**WDR43 (WD repeat domain 43) in Gallus gallus**

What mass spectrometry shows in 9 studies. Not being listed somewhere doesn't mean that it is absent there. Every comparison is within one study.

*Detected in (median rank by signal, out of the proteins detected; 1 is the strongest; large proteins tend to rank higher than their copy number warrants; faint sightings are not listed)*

- DT40 cells	rank 900 of 5100 (2 studies, 640 to 1200)
- liver	rank 1600 of 5300 (1 study)
- midbrain	rank 1900 of 5800 (1 study)
- embryonic fibroblasts	rank 1200 of 2300 (1 study)
- bursa of Fabricius (Gallus gallus with Reticuloendotheliosis virus)	rank 2400 of 5600 (1 study)
- brain	rank 3900 of 6300 (1 study)

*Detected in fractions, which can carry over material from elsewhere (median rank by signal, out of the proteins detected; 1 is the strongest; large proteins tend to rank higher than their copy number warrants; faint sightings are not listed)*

- cultured cells, chromosome scaffold	rank 30 of 99 (1 study)
- DT40 cells, chromatin	rank 720 of 4200 (1 study)

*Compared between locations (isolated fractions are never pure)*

- Gallus gallus embryo cells; migrasomes (collagen) vs cell body: 2× lower (n=3)
- Gallus gallus embryo cells; migrasomes (trypsin) vs cell body: 2.1× lower (n=2)